H16_B1613 (MoxR family ATPase), Cupriavidus necator

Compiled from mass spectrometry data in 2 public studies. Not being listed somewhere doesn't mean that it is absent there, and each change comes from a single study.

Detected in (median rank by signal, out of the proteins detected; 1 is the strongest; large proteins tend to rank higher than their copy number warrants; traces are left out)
* cultured cells; no. 1900 of 4100 (1 study)

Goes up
* 5% CO2 vs 0.05% CO2, in Cupriavidus necator H16 strain 2071 autotrophic cultures: 5.4-fold (n=3)

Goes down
* dilution rate 0.25 per h vs 0.05 per h, both fructose-limited, in Cupriavidus necator H16 cells from substrate-limited chemostats: 4.4-fold (n=4)